# Pseudomonas aeruginosa PA14_24880 – Putative lipoprotein [A0A0H2ZD09]

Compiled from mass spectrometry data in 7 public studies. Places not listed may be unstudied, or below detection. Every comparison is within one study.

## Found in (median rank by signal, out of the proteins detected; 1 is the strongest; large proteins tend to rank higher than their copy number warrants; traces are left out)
cultured cells: #590 of 2500 (6 studies, 400 to 810)

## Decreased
Pseudomonas aeruginosa UCBPP-PA14 cells in MOPS minimal medium; nutrient-replete growth vs 48 h nitrogen starvation: 2.9x (n=4)
Pseudomonas aeruginosa PA14 liquid cultures; 3 h vs 1 h of growth: 1.6x (n=4)
Pseudomonas aeruginosa PA14 liquid cultures; 6 h vs 1 h of growth: 1.6x (n=4)